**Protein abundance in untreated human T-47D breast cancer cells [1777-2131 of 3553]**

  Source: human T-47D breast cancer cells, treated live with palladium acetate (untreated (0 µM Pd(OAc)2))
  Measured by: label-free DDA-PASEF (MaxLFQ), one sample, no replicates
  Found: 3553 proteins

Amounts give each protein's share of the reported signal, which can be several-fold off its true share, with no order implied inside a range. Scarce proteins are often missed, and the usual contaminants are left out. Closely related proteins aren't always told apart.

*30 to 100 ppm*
AAR2 (Protein AAR2 homolog) [Q9Y312]; ABHD12 (Lysophosphatidylserine lipase ABHD12) [Q8N2K0]; ABHD16A (Phosphatidylserine lipase ABHD16A) [O95870]; ACAP2 (Arf-GAP with coiled-coil, ANK repeat and PH domain-containing protein 2) [Q15057]; ACO1 (Cytoplasmic aconitate hydratase) [P21399]; ADAM10 (Disintegrin and metalloproteinase domain-containing protein 10) [O14672]; ADRM1 (Proteasomal ubiquitin receptor ADRM1) [Q16186]; ADSL (Adenylosuccinate lyase) [P30566]; AFG3L2 (Mitochondrial inner membrane m-AAA protease component AFG3L2) [Q9Y4W6]; AK3 (GTP:AMP phosphotransferase AK3, mitochondrial) [Q9UIJ7]; ALDH16A1 (Aldehyde dehydrogenase family 16 member A1) [Q8IZ83]; ANKHD1 (Ankyrin repeat and KH domain-containing protein 1) [Q8IWZ3]; ANKRD22 (Ankyrin repeat domain-containing protein 22) [Q5VYY1]; ANO10 (Anoctamin-10) [Q9NW15]; ANXA9 (Annexin A9) [O76027].
AP1M1 (AP-1 complex subunit mu-1) [Q9BXS5]; APOE (Apolipoprotein E) [P02649]; ARFIP1 (Arfaptin-1) [P53367]; ARMC10 (Armadillo repeat-containing protein 10) [Q8N2F6]; ARRB1 (Beta-arrestin-1) [P49407]; ATP1B1 (Sodium/potassium-transporting ATPase subunit beta-1) [P05026]; ATP6V1H (V-type proton ATPase subunit H) [Q9UI12]; ATPAF1 (ATP synthase mitochondrial F1 complex assembly factor 1) [Q5TC12]; ATXN10 (Ataxin-10) [Q9UBB4]; B4GALT1 (Beta-1,4-galactosyltransferase 1) [P15291]; BAIAP2 (BAR/IMD domain-containing adapter protein 2) [Q9UQB8]; BAX (Apoptosis regulator BAX) [Q07812]; BCAM (Basal cell adhesion molecule) [P50895]; BCCIP (BRCA2 and CDKN1A-interacting protein) [Q9P287]; BET1 (BET1 homolog) [O15155].
BRIX1 (Ribosome biogenesis protein BRX1 homolog) [Q8TDN6]; BSG (Basigin) [P35613]; BZW1 (eIF5-mimic protein 2) [Q7L1Q6]; CD2AP (CD2-associated protein) [Q9Y5K6]; CD63 (CD63 antigen) [P08962]; CD81 (CD81 antigen) [P60033]; CD82 (CD82 antigen) [P27701]; CDKN2AIPNL (CDKN2AIP N-terminal-like protein) [Q96HQ2]; CELF1 (CUGBP Elav-like family member 1) [Q92879]; CFDP1 (Craniofacial development protein 1) [Q9UEE9]; CGN (Cingulin) [Q9P2M7]; CIAO1 (Probable cytosolic iron-sulfur protein assembly protein CIAO1) [O76071]; CIAO2B (Cytosolic iron-sulfur assembly component 2B) [Q9Y3D0]; CISD2 (CDGSH iron-sulfur domain-containing protein 2) [Q8N5K1]; CKS1B (Cyclin-dependent kinases regulatory subunit 1) [P61024].
CLEC3B (Tetranectin) [P05452]; CLNS1A (Methylosome subunit pICln) [P54105]; CLPTM1 (Putative lipid scramblase CLPTM1) [O96005]; CLPX (ATP-dependent clpX-like chaperone, mitochondrial) [O76031]; CLUH (Clustered mitochondria protein homolog) [O75153]; COA4 (Cytochrome c oxidase assembly factor 4 homolog, mitochondrial) [Q9NYJ1]; COIL (Coilin) [P38432]; COMMD9 (COMM domain-containing protein 9) [Q9P000]; COPG2 (Coatomer subunit gamma-2) [Q9UBF2]; COPS5 (COP9 signalosome complex subunit 5) [Q92905]; CPOX (Oxygen-dependent coproporphyrinogen-III oxidase, mitochondrial) [P36551]; CRK (Adapter molecule crk) [P46108]; CSK (Tyrosine-protein kinase CSK) [P41240]; CSNK1A1 (Casein kinase I isoform alpha) [P48729]; CTCF (Transcriptional repressor CTCF) [P49711].
CUL4B (Cullin-4B) [Q13620]; CWC15 (Spliceosome-associated protein CWC15 homolog) [Q9P013]; CZIB (CXXC motif containing zinc binding protein) [Q9NWV4]; DBN1 (Drebrin) [Q16643]; DBR1 (Lariat debranching enzyme) [Q9UK59]; DBT (Lipoamide acyltransferase component of branched-chain alpha-keto acid dehydrogenase complex, mitochondrial) [P11182]; DDAH1 (N(G),N(G)-dimethylarginine dimethylaminohydrolase 1) [O94760]; DDX18 (ATP-dependent RNA helicase DDX18) [Q9NVP1]; DDX23 (Probable ATP-dependent RNA helicase DDX23) [Q9BUQ8]; DDX50 (ATP-dependent RNA helicase DDX50) [Q9BQ39]; DIP2B (Disco-interacting protein 2 homolog B) [Q9P265]; DNAJC7 (DnaJ homolog subfamily C member 7) [Q99615]; DNAJC8 (DnaJ homolog subfamily C member 8) [O75937]; DNAJC9 (DnaJ homolog subfamily C member 9) [Q8WXX5]; DPP7 (Dipeptidyl peptidase 2) [Q9UHL4].
DPYSL2 (Dihydropyrimidinase-related protein 2) [Q16555]; DTYMK (Thymidylate kinase) [P23919]; DUSP3 (Dual specificity protein phosphatase 3) [P51452]; DYNC1LI2 (Cytoplasmic dynein 1 light intermediate chain 2) [O43237]; EBAG9 (Receptor-binding cancer antigen expressed on SiSo cells) [O00559]; ECSIT (Evolutionarily conserved signaling intermediate in Toll pathway, mitochondrial) [Q9BQ95]; EHD4 (EH domain-containing protein 4) [Q9H223]; EHHADH (Peroxisomal bifunctional enzyme) [Q08426]; ELAC2 (Zinc phosphodiesterase ELAC protein 2) [Q9BQ52]; EMC1 (ER membrane protein complex subunit 1) [Q8N766]; EMC2 (ER membrane protein complex subunit 2) [Q15006]; EMC3 (ER membrane protein complex subunit 3) [Q9P0I2]; EMC4 (ER membrane protein complex subunit 4) [Q5J8M3]; ENDOD1 (Endonuclease domain-containing 1 protein) [O94919]; EPM2AIP1 (EPM2A-interacting protein 1) [Q7L775].
EPN1 (Epsin-1) [Q9Y6I3]; EXOSC3 (Exosome complex component RRP40) [Q9NQT5]; EXOSC6 (Exosome complex component MTR3) [Q5RKV6]; FAM114A2 (Protein FAM114A2) [Q9NRY5]; FAM98A (Protein FAM98A) [Q8NCA5]; FBL (rRNA 2'-O-methyltransferase fibrillarin) [P22087]; FBXO22 (F-box only protein 22) [Q8NEZ5]; FECH (Ferrochelatase, mitochondrial) [P22830]; FHL2 (Four and a half LIM domains protein 2) [Q14192]; FKBP8 (Peptidyl-prolyl cis-trans isomerase FKBP8) [Q14318]; FKBP9 (Peptidyl-prolyl cis-trans isomerase FKBP9) [O95302]; FYTTD1 (UAP56-interacting factor) [Q96QD9]; GALM (Galactose mutarotase) [Q96C23]; GALNS (N-acetylgalactosamine-6-sulfatase) [P34059]; GAMT (Guanidinoacetate N-methyltransferase) [Q14353].
GCDH (Glutaryl-CoA dehydrogenase, mitochondrial) [Q92947]; GEMIN4 (Gem-associated protein 4) [P57678]; GIPC1 (PDZ domain-containing protein GIPC1) [O14908]; GLS (Glutaminase kidney isoform, mitochondrial) [O94925]; GM2A (Ganglioside GM2 activator) [P17900]; GMPPA (Mannose-1-phosphate guanylyltransferase regulatory subunit alpha) [Q96IJ6]; GMPPB (Mannose-1-phosphate guanylyltransferase catalytic subunit beta) [Q9Y5P6]; GNAI2 (Guanine nucleotide-binding protein G(i) subunit alpha-2) [P04899]; GNL3 (Guanine nucleotide-binding protein-like 3) [Q9BVP2]; GON7 (EKC/KEOPS complex subunit GON7) [Q9BXV9]; GOSR1 (Golgi SNAP receptor complex member 1) [O95249]; GPAA1 (GPI-anchor transamidase component GPAA1) [O43292]; GPD1L (Glycerol-3-phosphate dehydrogenase 1-like protein) [Q8N335]; GSTZ1 (Maleylacetoacetate isomerase) [O43708]; GTPBP4 (GTP-binding protein 4) [Q9BZE4].
HCCS (Holocytochrome c-type synthase) [P53701]; HDGFL2 (Hepatoma-derived growth factor-related protein 2) [Q7Z4V5]; HEBP1 (Heme-binding protein 1) [Q9NRV9]; HLA-DRB1 (HLA class II histocompatibility antigen, DRB1 beta chain) [P01911]; HRAS (GTPase HRas) [P01112]; HSPA4L (Heat shock 70 kDa protein 4L) [O95757]; ICAM1 (Intercellular adhesion molecule 1) [P05362]; IFITM3 (Interferon-induced transmembrane protein 3) [Q01628]; ILKAP (Integrin-linked kinase-associated serine/threonine phosphatase 2C) [Q9H0C8]; ILVBL (2-hydroxyacyl-CoA lyase 2) [A1L0T0]; IMPA1 (Inositol monophosphatase 1) [P29218]; IPO4 (Importin-4) [Q8TEX9]; IPO8 (Importin-8) [O15397]; IRF2BP2 (Interferon regulatory factor 2-binding protein 2) [Q7Z5L9]; IRF2BPL (Probable E3 ubiquitin-protein ligase IRF2BPL) [Q9H1B7].
ISCA2 (Iron-sulfur cluster assembly 2 homolog, mitochondrial) [Q86U28]; ISCU (Iron-sulfur cluster assembly enzyme ISCU) [Q9H1K1]; ITPA (Inosine triphosphate pyrophosphatase) [Q9BY32]; ITPK1 (Inositol-tetrakisphosphate 1-kinase) [Q13572]; KDM4B (Lysine-specific demethylase 4B) [O94953]; KLC1 (Kinesin light chain 1) [Q07866]; L1RE1 (LINE-1 retrotransposable element ORF1 protein) [Q9UN81]; LARP4B (La-related protein 4B) [Q92615]; LEMD3 (Inner nuclear membrane protein Man1) [Q9Y2U8]; LIG3 (DNA ligase 3) [P49916]; LIN28A (Protein lin-28 homolog A) [Q9H9Z2]; LPCAT1 (Lysophosphatidylcholine acyltransferase 1) [Q8NF37]; LRBA (Lipopolysaccharide-responsive and beige-like anchor protein) [P50851]; LRSAM1 (E3 ubiquitin-protein ligase LRSAM1) [Q6UWE0]; LYAR (Cell growth-regulating nucleolar protein) [Q9NX58].
LYRM7 (Complex III assembly factor LYRM7) [Q5U5X0]; M6PR (Cation-dependent mannose-6-phosphate receptor) [P20645]; MAD1L1 (Mitotic spindle assembly checkpoint protein MAD1) [Q9Y6D9]; MAGT1 (Dolichyl-diphosphooligosaccharide--protein glycosyltransferase subunit MAGT1) [Q9H0U3]; MANBA (Beta-mannosidase) [O00462]; MAPK1 (Mitogen-activated protein kinase 1) [P28482]; MAPK13 (Mitogen-activated protein kinase 13) [O15264]; MIA3 (Transport and Golgi organization protein 1 homolog) [Q5JRA6]; MIX23 (Protein MIX23) [Q4VC31]; MKI67 (Proliferation marker protein Ki-67) [P46013]; MLPH (Melanophilin) [Q9BV36]; MOB1B (MOB kinase activator 1B) [Q7L9L4]; MOB4 (MOB-like protein phocein) [Q9Y3A3]; MORF4L1 (Mortality factor 4-like protein 1) [Q9UBU8]; MPI (Mannose-6-phosphate isomerase) [P34949].
MRPL1 (Large ribosomal subunit protein uL1m) [Q9BYD6]; MRPL16 (Large ribosomal subunit protein uL16m) [Q9NX20]; MRPL19 (Large ribosomal subunit protein bL19m) [P49406]; MRPL23 (Large ribosomal subunit protein uL23m) [Q16540]; MRPL39 (Large ribosomal subunit protein mL39) [Q9NYK5]; MRPL46 (Large ribosomal subunit protein mL46) [Q9H2W6]; MRPL47 (Large ribosomal subunit protein uL29m) [Q9HD33]; MRPL50 (Large ribosomal subunit protein mL50) [Q8N5N7]; MRPL53 (Large ribosomal subunit protein mL53) [Q96EL3]; MRPL58 (Large ribosomal subunit protein mL62) [Q14197]; MRPL9 (Large ribosomal subunit protein bL9m) [Q9BYD2]; MRPS10 (Small ribosomal subunit protein uS10m) [P82664]; MRPS16 (Small ribosomal subunit protein bS16m) [Q9Y3D3]; MRPS17 (Small ribosomal subunit protein uS17m) [Q9Y2R5]; MRPS26 (Small ribosomal subunit protein mS26) [Q9BYN8].
MRPS28 (Small ribosomal subunit protein bS1m) [Q9Y2Q9]; MSH2 (DNA mismatch repair protein Msh2) [P43246]; MT-ND2 (NADH-ubiquinone oxidoreductase chain 2) [P03891]; MTA2 (Metastasis-associated protein MTA2) [O94776]; MVP (Major vault protein) [Q14764]; MYBBP1A (Myb-binding protein 1A) [Q9BQG0]; MYEF2 (Myelin expression factor 2) [Q9P2K5]; MYO5B (Unconventional myosin-Vb) [Q9ULV0]; NAA15 (N-alpha-acetyltransferase 15, NatA auxiliary subunit) [Q9BXJ9]; NAA50 (N-alpha-acetyltransferase 50) [Q9GZZ1]; NBN (Nibrin) [O60934]; NCKAP1 (Nck-associated protein 1) [Q9Y2A7]; NDRG3 (Protein NDRG3) [Q9UGV2]; NDUFAF3 (NADH dehydrogenase [ubiquinone] 1 alpha subcomplex assembly factor 3) [Q9BU61]; NDUFS8 (NADH dehydrogenase [ubiquinone] iron-sulfur protein 8, mitochondrial) [O00217].
NEDD8 (Ubiquitin-like protein NEDD8) [Q15843]; NELFB (Negative elongation factor B) [Q8WX92]; NFS1 (Cysteine desulfurase) [Q9Y697]; NIBAN1 (Protein Niban 1) [Q9BZQ8]; NIF3L1 (NIF3-like protein 1) [Q9GZT8]; NLN (Neurolysin, mitochondrial) [Q9BYT8]; NOL9 (Polynucleotide 5'-hydroxyl-kinase NOL9) [Q5SY16]; NOP56 (Nucleolar protein 56) [O00567]; NOP58 (Nucleolar protein 58) [Q9Y2X3]; NRBP1 (Nuclear receptor-binding protein) [Q9UHY1]; NT5DC1 (5'-nucleotidase domain-containing protein 1) [Q5TFE4]; NUBP2 (Cytosolic Fe-S cluster assembly factor NUBP2) [Q9Y5Y2]; NUDT1 (Oxidized purine nucleoside triphosphate hydrolase) [P36639]; NUP107 (Nuclear pore complex protein Nup107) [P57740]; NUP205 (Nuclear pore complex protein Nup205) [Q92621].
NUP214 (Nuclear pore complex protein Nup214) [P35658]; PAF1 (RNA polymerase II-associated factor 1 homolog) [Q8N7H5]; PAPSS1 (Bifunctional 3'-phosphoadenosine 5'-phosphosulfate synthase 1) [O43252]; PARN (Poly(A)-specific ribonuclease PARN) [O95453]; PAWR (PRKC apoptosis WT1 regulator protein) [Q96IZ0]; PCCB (Propionyl-CoA carboxylase beta chain, mitochondrial) [P05166]; PDS5B (Sister chromatid cohesion protein PDS5 homolog B) [Q9NTI5]; PEF1 (Peflin) [Q9UBV8]; PEX3 (Peroxisomal biogenesis factor 3) [P56589]; PFKFB2 (6-phosphofructo-2-kinase/fructose-2,6-bisphosphatase 2) [O60825]; PGM3 (Phosphoacetylglucosamine mutase) [O95394]; PIGK (GPI-anchor transamidase) [Q92643]; PIGS (GPI-anchor transamidase component PIGS) [Q96S52]; PITPNA (Phosphatidylinositol transfer protein alpha isoform) [Q00169]; PLAA (Phospholipase A-2-activating protein) [Q9Y263].
PLBD2 (Putative phospholipase B-like 2) [Q8NHP8]; PLEKHA6 (Pleckstrin homology domain-containing family A member 6) [Q9Y2H5]; PMM2 (Phosphomannomutase 2) [O15305]; POLE3 (DNA polymerase epsilon subunit 3) [Q9NRF9]; POLR2H (DNA-directed RNA polymerases I, II, and III subunit RPABC3) [P52434]; POMP (Proteasome maturation protein) [Q9Y244]; PPIL4 (Peptidyl-prolyl cis-trans isomerase-like 4) [Q8WUA2]; PPP1CC (Serine/threonine-protein phosphatase PP1-gamma catalytic subunit) [P36873]; PPP1R14B (Protein phosphatase 1 regulatory subunit 14B) [Q96C90]; PPP1R2 (Protein phosphatase inhibitor 2) [P41236]; PPP1R7 (Protein phosphatase 1 regulatory subunit 7) [Q15435]; PPP2R5D (Serine/threonine-protein phosphatase 2A 56 kDa regulatory subunit delta isoform) [Q14738]; PPP2R5E (Serine/threonine-protein phosphatase 2A 56 kDa regulatory subunit epsilon isoform) [Q16537]; PPP5C (Serine/threonine-protein phosphatase 5) [P53041]; PPP6R3 (Serine/threonine-protein phosphatase 6 regulatory subunit 3) [Q5H9R7].
PQBP1 (Polyglutamine-binding protein 1) [O60828]; PRCC (Proline-rich protein PRCC) [Q92733]; PREB (Guanine nucleotide-exchange factor SEC12) [Q9HCU5]; PRKAA1 (5'-AMP-activated protein kinase catalytic subunit alpha-1) [Q13131]; PRP4K (Serine/threonine-protein kinase PRP4 homolog) [Q13523]; PRPF6 (Pre-mRNA-processing factor 6) [O94906]; PRRC2A (Protein PRRC2A) [P48634]; PSMB8 (Proteasome subunit beta type-8) [P28062]; PSMD9 (26S proteasome non-ATPase regulatory subunit 9) [O00233]; PTK2 (Focal adhesion kinase 1) [Q05397]; PTPMT1 (Phosphatidylglycerophosphatase and protein-tyrosine phosphatase 1) [Q8WUK0]; PWP1 (Periodic tryptophan protein 1 homolog) [Q13610]; PYCR3 (Pyrroline-5-carboxylate reductase 3) [Q53H96]; RAB25 (Ras-related protein Rab-25) [P57735]; RAB3D (Ras-related protein Rab-3D) [O95716].
RABEP1 (Rab GTPase-binding effector protein 1) [Q15276]; RABGAP1 (Rab GTPase-activating protein 1) [Q9Y3P9]; RAD21 (Double-strand-break repair protein rad21 homolog) [O60216]; RANBP9 (Ran-binding protein 9) [Q96S59]; RBM17 (Splicing factor 45) [Q96I25]; RBM22 (Pre-mRNA-splicing factor RBM22) [Q9NW64]; RBM47 (RNA-binding protein 47) [A0AV96]; RFC2 (Replication factor C subunit 2) [P35250]; RFC3 (Replication factor C subunit 3) [P40938]; RHOG (Rho-related GTP-binding protein RhoG) [P84095]; RIOX1 (Ribosomal oxygenase 1) [Q9H6W3]; RPA2 (Replication protein A 32 kDa subunit) [P15927]; RPS27L (Ribosomal protein eS27-like) [Q71UM5]; S100A10 (Protein S100-A10) [P60903]; SCYL2 (SCY1-like protein 2) [Q6P3W7].
SEC23A (Protein transport protein Sec23A) [Q15436]; SEC61A1 (Protein transport protein Sec61 subunit alpha isoform 1) [P61619]; SEC63 (Translocation protein SEC63 homolog) [Q9UGP8]; SEH1L (Nucleoporin SEH1) [Q96EE3]; SEPTIN6 (Septin-6) [Q14141]; SETD3 (Actin-histidine N-methyltransferase) [Q86TU7]; SETD7 (Histone-lysine N-methyltransferase SETD7) [Q8WTS6]; SF3A2 (Splicing factor 3A subunit 2) [Q15428]; SF3B5 (Splicing factor 3B subunit 5) [Q9BWJ5]; SGSH (N-sulphoglucosamine sulphohydrolase) [P51688]; SH3GL1 (Endophilin-A2) [Q99961]; SHTN1 (Shootin-1) [A0MZ66]; SLC25A20 (Mitochondrial carnitine/acylcarnitine carrier protein) [O43772]; SLC39A11 (Zinc transporter ZIP11) [Q8N1S5]; SLK (STE20-like serine/threonine-protein kinase) [Q9H2G2].
SMARCA5 (SWI/SNF-related matrix-associated actin-dependent regulator of chromatin subfamily A member 5) [O60264]; SMU1 (WD40 repeat-containing protein SMU1) [Q2TAY7]; SNX3 (Sorting nexin-3) [O60493]; SORL1 (Sortilin-related receptor) [Q92673]; SPC24 (Kinetochore protein Spc24) [Q8NBT2]; SRC (Proto-oncogene tyrosine-protein kinase Src) [P12931]; SSH3 (Protein phosphatase Slingshot homolog 3) [Q8TE77]; STUB1 (E3 ubiquitin-protein ligase CHIP) [Q9UNE7]; STX16 (Syntaxin-16) [O14662]; STX3 (Syntaxin-3) [Q13277]; STX6 (Syntaxin-6) [O43752]; SUCLA2 (Succinate--CoA ligase [ADP-forming] subunit beta, mitochondrial) [Q9P2R7]; SULT1A1 (Sulfotransferase 1A1) [P50225]; SUOX (Sulfite oxidase, mitochondrial) [P51687]; SUPT5H (Transcription elongation factor SPT5) [O00267].
SUPT6H (Transcription elongation factor SPT6) [Q7KZ85]; SYMPK (Symplekin) [Q92797]; TACO1 (Translational activator of cytochrome c oxidase 1) [Q9BSH4]; TAPBP (Tapasin) [O15533]; TBCB (Tubulin-folding cofactor B) [Q99426]; TCERG1 (Transcription elongation regulator 1) [O14776]; TCOF1 (Treacle protein) [Q13428]; TFAP2C (Transcription factor AP-2 gamma) [Q92754]; THUMPD1 (THUMP domain-containing protein 1) [Q9NXG2]; THYN1 (Thymocyte nuclear protein 1) [Q9P016]; TIMM17B (Mitochondrial import inner membrane translocase subunit Tim17-B) [O60830]; TIMM8A (Mitochondrial import inner membrane translocase subunit Tim8 A) [O60220]; TIMM8B (Mitochondrial import inner membrane translocase subunit Tim8 B) [Q9Y5J9]; TIMM9 (Mitochondrial import inner membrane translocase subunit Tim9) [Q9Y5J7]; TJP3 (Tight junction protein ZO-3) [O95049].
TMEM192 (Transmembrane protein 192) [Q8IY95]; TMEM33 (Transmembrane protein 33) [P57088]; TMTC3 (Protein O-mannosyl-transferase TMTC3) [Q6ZXV5]; TMX2 (Thioredoxin-related transmembrane protein 2) [Q9Y320]; TOM1 (Target of Myb1 membrane trafficking protein) [O60784]; TOP2B (DNA topoisomerase 2-beta) [Q02880]; TOR1B (Torsin-1B) [O14657]; TRAPPC4 (Trafficking protein particle complex subunit 4) [Q9Y296]; TRIP13 (Pachytene checkpoint protein 2 homolog) [Q15645]; TST (Thiosulfate sulfurtransferase) [Q16762]; TUBG1 (Tubulin gamma-1 chain) [P23258]; TXNDC9 (Thioredoxin domain-containing protein 9) [O14530]; UAP1L1 (UDP-N-acetylhexosamine pyrophosphorylase-like protein 1) [Q3KQV9]; UBE2A (Ubiquitin-conjugating enzyme E2 A) [P49459]; UBE2G1 (Ubiquitin-conjugating enzyme E2 G1) [P62253].
UBE2L6 (Ubiquitin/ISG15-conjugating enzyme E2 L6) [O14933]; UBE3A (Ubiquitin-protein ligase E3A) [Q05086]; UBR4 (E3 ubiquitin-protein ligase UBR4) [Q5T4S7]; UBXN4 (UBX domain-containing protein 4) [Q92575]; UCK2 (Uridine-cytidine kinase 2) [Q9BZX2]; UGDH (UDP-glucose 6-dehydrogenase) [O60701]; UGP2 (UTP--glucose-1-phosphate uridylyltransferase) [Q16851]; UPF1 (Regulator of nonsense transcripts 1) [Q92900]; USP15 (Ubiquitin carboxyl-terminal hydrolase 15) [Q9Y4E8]; USP39 (Ubiquitin carboxyl-terminal hydrolase 39) [Q53GS9]; VPS16 (Vacuolar protein sorting-associated protein 16 homolog) [Q9H269]; VPS26B (Vacuolar protein sorting-associated protein 26B) [Q4G0F5]; VPS45 (Vacuolar protein sorting-associated protein 45) [Q9NRW7]; WDR26 (WD repeat-containing protein 26) [Q9H7D7]; WDR36 (WD repeat-containing protein 36) [Q8NI36].
WDR5 (WD repeat-containing protein 5) [P61964]; WDR55 (WD repeat-containing protein 55) [Q9H6Y2]; XPO7 (Exportin-7) [Q9UIA9]; YAP1 (Transcriptional coactivator YAP1) [P46937]; YBX2 (Y-box-binding protein 2) [Q9Y2T7]; YBX3 (Y-box-binding protein 3) [P16989]; YME1L1 (ATP-dependent zinc metalloprotease YME1L1) [Q96TA2]; YTHDF3 (YTH domain-containing family protein 3) [Q7Z739]; ZFPL1 (Zinc finger protein-like 1) [O95159]; ZFR (Zinc finger RNA-binding protein) [Q96KR1].